# Equus caballus GSPT1 – G1 to S phase transition 1

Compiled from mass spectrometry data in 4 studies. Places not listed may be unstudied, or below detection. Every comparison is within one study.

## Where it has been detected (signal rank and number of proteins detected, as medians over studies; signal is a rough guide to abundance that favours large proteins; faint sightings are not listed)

myofibroblasts — rank 600 of 3200 (1 study)
right atrium — rank 1200 of 3900 (2 studies, 1000 to 1400)
left atrium — rank 1200 of 3800 (2 studies, 1000 to 1400)
left ventricle — rank 1200 of 3600 (2 studies, 990 to 1400)
right ventricle — rank 1500 of 4600 (1 study)
superficial digital flexor tendon — rank 2000 of 4600 (1 study)
common digital extensor tendon — rank 2000 of 3800 (1 study)
deep digital flexor tendon — rank 2300 of 3900 (1 study)